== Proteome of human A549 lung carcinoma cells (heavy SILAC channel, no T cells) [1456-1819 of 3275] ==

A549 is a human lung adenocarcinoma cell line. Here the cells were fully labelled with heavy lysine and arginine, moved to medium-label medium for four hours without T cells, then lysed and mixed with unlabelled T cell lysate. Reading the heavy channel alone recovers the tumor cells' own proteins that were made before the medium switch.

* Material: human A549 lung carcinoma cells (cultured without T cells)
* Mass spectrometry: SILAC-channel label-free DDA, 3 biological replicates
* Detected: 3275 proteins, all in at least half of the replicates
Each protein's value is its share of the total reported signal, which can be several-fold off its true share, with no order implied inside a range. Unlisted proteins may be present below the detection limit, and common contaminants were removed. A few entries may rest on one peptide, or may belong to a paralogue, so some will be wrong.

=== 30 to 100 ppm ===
* ABCC3 [O15438]
* ABCC4 [O15439]
* ABHD10 [Q9NUJ1]
* ABHD14B [Q96IU4]
* ACAA1 [P09110]
* ACACA [Q13085]
* ACOT7 [O00154]
* ACTBL2 [Q562R1]
* ACTL6A [O96019]
* AGK [Q53H12]
* AHCYL1 [O43865]
* AIP [O00170]
* AK1 [P00568]
* ALDH1L1 [O75891]
* ANKFY1 [Q9P2R3]
* ANXA6 [P08133]
* APEH [P13798]
* APOBEC3C [Q9NRW3]
* APPL1 [Q9UKG1]
* ARF6 [P62330]
* ARFGAP1 [Q8N6T3]
* ARHGAP1 [Q07960]
* ARL3 [P36405]
* ATAD1 [Q8NBU5]
* ATP5MG [O75964]
* ATP5MK [Q96IX5]
* BIN1 [O00499]
* CBX1 [P83916]
* CD2AP [Q9Y5K6]
* CD81 [P60033]
* CD9 [P21926]
* CDC42BPB [Q9Y5S2]
* CDK1 [P06493]
* CEACAM6 [P40199]
* CEBPZ [Q03701]
* CHCHD6 [Q9BRQ6]
* CHMP2A [O43633]
* CHP1 [Q99653]
* CIRBP [Q14011]
* CLPP [Q16740]
* CNP [P09543]
* COPS2 [P61201]
* COPS3 [Q9UNS2]
* COPS4 [Q9BT78]
* COPS5 [Q92905]
* CRAT [P43155]
* CRIP2 [P52943]
* CRK [P46108]
* CTBP1 [Q13363]
* CTTNBP2NL [Q9P2B4]
* CUL4B [Q13620]
* CYP2S1 [Q96SQ9]
* CZIB [Q9NWV4]
* DCPS [Q96C86]
* DDX23 [Q9BUQ8]
* DDX24 [Q9GZR7]
* DFFA [O00273]
* DLG1 [Q12959]
* DNAH8 [Q96JB1]
* DNAJA3 [Q96EY1]
* DNAJC5 [Q9H3Z4]
* DNAJC9 [Q8WXX5]
* DPY30 [Q9C005]
* DSG2 [Q14126]
* DSP [P15924]
* DUSP3 [P51452]
* DYNC1LI1 [Q9Y6G9]
* EBNA1BP2 [Q99848]
* ECE1 [P42892]
* EDC4 [Q6P2E9]
* EEF1E1 [O43324]
* EIF2A [Q9BY44]
* ENSA [O43768]
* EPB41L2 [O43491]
* EPDR1 [Q9UM22]
* ERGIC3 [Q9Y282]
* EXOC4 [Q96A65]
* EXOSC7 [Q15024]
* FAM162A [Q96A26]
* FAM3A [P98173]
* FHL2 [Q14192]
* FKBP11 [Q9NYL4]
* FKBP15 [Q5T1M5]
* FLOT1 [O75955]
* GALK1 [P51570]
* GALNT2 [Q10471]
* GALNT7 [Q86SF2]
* GATC [O43716]
* GFUS [Q13630]
* GGCT [O75223]
* GIGYF2 [Q6Y7W6]
* GMDS [O60547]
* GMFG [O60234]
* GNAS [Q5JWF2]
* GNB2 [P62879]
* GNL3 [Q9BVP2]
* GNPDA1 [P46926]
* GOLGA2 [Q08379]
* GOLM1 [Q8NBJ4]
* GOLM2 [Q6P4E1]
* GPC1 [P35052]
* GPX1 [P07203]
* GRB2 [P62993]
* GRSF1 [Q12849]
* GRWD1 [Q9BQ67]
* GSPT2 [Q8IYD1]
* GTF2E1 [P29083]
* H2AC1/H2AX [Q96QV6]
* HCCS [P53701]
* HEATR1 [Q9H583]
* HEBP1 [Q9NRV9]
* HEXIM1 [O94992]
* HMGB2 [P26583]
* HSP90AB4P [Q58FF6]
* IGSF3 [O75054]
* IMPA1 [P29218]
* ITGA6 [P23229]
* ITPR3 [Q14573]
* KLC1 [Q07866]
* KPNA6 [O60684]
* LAMTOR1 [Q6IAA8]
* LAMTOR5 [O43504]
* LMCD1 [Q9NZU5]
* LYPLA2 [O95372]
* MAGOHB [Q96A72]
* MCM5 [P33992]
* MCTS1 [Q9ULC4]
* MID1 [O15344]
* MLPH [Q9BV36]
* MMAB [Q96EY8]
* MOB1A [Q9H8S9]
* MPHOSPH10 [O00566]
* MRPL3 [P09001]
* MRPL43 [Q8N983]
* MRPS23 [Q9Y3D9]
* MRPS25 [P82663]
* MRPS7 [Q9Y2R9]
* MRRF [Q96E11]
* MRTO4 [Q9UKD2]
* MTX2 [O75431]
* NAGK [Q9UJ70]
* NAT10 [Q9H0A0]
* NCBP1 [Q09161]
* NCLN [Q969V3]
* NDRG3 [Q9UGV2]
* NDUFA13 [Q9P0J0]
* NDUFB4 [O95168]
* NDUFS4 [O43181]
* NFU1 [Q9UMS0]
* NIPSNAP1 [Q9BPW8]
* NIPSNAP2 [O75323]
* NUP133 [Q8WUM0]
* NUP153 [P49790]
* NUP210 [Q8TEM1]
* NUP35 [Q8NFH5]
* OXSR1 [O95747]
* PAK2 [Q13177]
* PCM1 [Q15154]
* PDXDC1 [Q6P996]
* PFDN5 [Q99471]
* PFKL [P17858]
* PHF6 [Q8IWS0]
* PLAA [Q9Y263]
* PMPCB [O75439]
* POLR2E [P19388]
* PPME1 [Q9Y570]
* PPP1R2/PPP1R2B [P41236]
* PPP2R2A [P63151]
* PPP3CA [Q08209]
* PPP4R2 [Q9NY27]
* PPP5C [P53041]
* PPP6R3 [Q5H9R7]
* PPT1 [P50897]
* PROCR [Q9UNN8]
* PSIP1 [O75475]
* PSMD5 [Q16401]
* PTBP3 [O95758]
* PTPN1 [P18031]
* RAB5B [P61020]
* RAC1/RAC3 [P63000]
* RAE1 [P78406]
* RBM17 [Q96I25]
* RCC2 [Q9P258]
* RDH11 [Q8TC12]
* RDH14 [Q9HBH5]
* RHEB [Q15382]
* RHOG [P84095]
* RO60 [P10155]
* ROCK2 [O75116]
* RPL36A [P83881]
* RPRD1B [Q9NQG5]
* RPS29 [P62273]
* RPS6KA3 [P51812]
* RRAS [P10301]
* RRP1 [P56182]
* RRP15 [Q9Y3B9]
* SAP18 [O00422]
* SART3 [Q15020]
* SCAMP2 [O15127]
* SCRN1 [Q12765]
* SDC1 [P18827]
* SDF4 [Q9BRK5]
* SERPINB9 [P50453]
* SF3B4 [Q15427]
* SFXN3 [Q9BWM7]
* SIPA1 [Q96FS4]
* SLC25A24 [Q6NUK1]
* SLC25A25/SLC25A23 [Q6KCM7]
* SNAP23 [O00161]
* SNRPG/SNRPGP15 [P62308]
* SNW1 [Q13573]
* SNX6 [Q9UNH7]
* SON [P18583]
* SORD [Q00796]
* SP100 [P23497]
* SPCS3 [P61009]
* SRM [P19623]
* SRP19 [P09132]
* SRP72 [O76094]
* SRRM1 [Q8IYB3]
* SRSF11 [Q05519]
* SRSF5 [Q13243]
* STUB1 [Q9UNE7]
* SYAP1 [Q96A49]
* SYNGR2 [O43760]
* TACO1 [Q9BSH4]
* TATDN1 [Q6P1N9]
* TBC1D5 [Q92609]
* TBRG4 [Q969Z0]
* TM9SF3 [Q9HD45]
* TMEM109 [Q9BVC6]
* TMEM41B [Q5BJD5]
* TOR1AIP2 [Q8NFQ8]
* TP53BP1 [Q12888]
* TPD52L1 [Q16890]
* TRAM1 [Q15629]
* TRIM16 [O95361]
* TRMT6 [Q9UJA5]
* TTI1 [O43156]
* TXNL1 [O43396]
* UBE2V1 [Q13404]
* UBE2Z [Q9H832]
* UBQLN2 [Q9UHD9]
* UBR4 [Q5T4S7]
* UCHL5 [Q9Y5K5]
* UNC45A [Q9H3U1]
* UQCR10 [Q9UDW1]
* USP10 [Q14694]
* UTRN [P46939]
* WDR12 [Q9GZL7]
* WDR18 [Q9BV38]
* YKT6 [O15498]
* YTHDF2 [Q9Y5A9]
* YTHDF3 [Q7Z739]
* ZC3H18 [Q86VM9]
* ZFAND2B [Q8WV99]
* ZMPSTE24 [O75844]

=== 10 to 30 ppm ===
* AATF [Q9NY61]
* ABLIM1 [O14639]
* ADRM1 [Q16186]
* ADSL [P30566]
* ANAPC7 [Q9UJX3]
* ARPC5L [Q9BPX5]
* ATP5F1EP2/ATP5F1E [Q5VTU8]
* ATXN10 [Q9UBB4]
* BAIAP2L1 [Q9UHR4]
* BCAS2 [O75934]
* BOP1 [Q14137]
* CEACAM7 [Q14002]
* CHMP5 [Q9NZZ3]
* COASY [Q13057]
* CPOX [P36551]
* CPSF7 [Q8N684]
* CTNNBL1 [Q8WYA6]
* DAP3 [P51398]
* DDX39A [O00148]
* DHRS4 [Q9BTZ2]
* DNPH1 [O43598]
* EHBP1 [Q8NDI1]
* EMC8 [O43402]
* ENO2 [P09104]
* ERLEC1 [Q96DZ1]
* FAS [P25445]
* FBLL1 [A6NHQ2]
* FTO [Q9C0B1]
* FTSJ3 [Q8IY81]
* GET3 [O43681]
* GOLIM4 [O00461]
* GPS1 [Q13098]
* HPGD [P15428]
* IAH1 [Q2TAA2]
* IMPDH1 [P20839]
* LRRFIP2 [Q9Y608]
* LSM8 [O95777]
* MAGT1 [Q9H0U3]
* MAP4K4 [O95819]
* MIA3 [Q5JRA6]
* MLEC [Q14165]
* MPST [P25325]
* MRPL4 [Q9BYD3]
* MRPL50 [Q8N5N7]
* MRPS17 [Q9Y2R5]
* MRPS31 [Q92665]
* MSI2 [Q96DH6]
* NDUFB3 [O43676]
* NDUFB7 [P17568]
* NDUFB9 [Q9Y6M9]
* NOC2L [Q9Y3T9]
* NRDC [O43847]
* OVCA2 [Q8WZ82]
* PARP4 [Q9UKK3]
* PELP1 [Q8IZL8]
* PES1 [O00541]
* PHF5A [Q7RTV0]
* POFUT1 [Q9H488]
* POLR2C [P19387]
* PRKCA [P17252]
* PRMT5 [O14744]
* PRRC2C [Q9Y520]
* PTCD3 [Q96EY7]
* PTK2 [Q05397]
* PXN [P49023]
* PYM1 [Q9BRP8]
* QDPR [P09417]
* RFC1 [P35251]
* RNF213 [Q63HN8]
* RPL37A [P61513]
* RRM1 [P23921]
* RRP8 [O43159]
* SARS2 [Q9NP81]
* SCPEP1 [Q9HB40]
* SDSL [Q96GA7]
* SH3GLB2 [Q9NR46]
* SKIC8 [Q9GZS3]
* SLC6A6 [P31641]
* SLTM [Q9NWH9]
* SMARCA5 [O60264]
* SRXN1 [Q9BYN0]
* STMN2 [Q93045]
* STXBP1 [P61764]
* SULT1A4/SULT1A3 [P0DMN0]
* SVIL [O95425]
* SYPL1 [Q16563]
* TBCE [Q15813]
* TKFC [Q3LXA3]
* TM9SF1 [O15321]
* TM9SF4 [Q92544]
* TMEM165 [Q9HC07]
* TOP1 [P11387]
* TOP2B [Q02880]
* TTC1 [Q99614]
* UFC1 [Q9Y3C8]
* UFD1 [Q92890]
* UFL1 [O94874]
* USP39 [Q53GS9]
* UTP14A [Q9BVJ6]
* VPS13C [Q709C8]
* VPS4B [O75351]
* VTA1 [Q9NP79]
* WBP11 [Q9Y2W2]
* WDR36 [Q8NI36]
* ZDHHC5 [Q9C0B5]
* ZPR1 [O75312]
* ZZEF1 [O43149]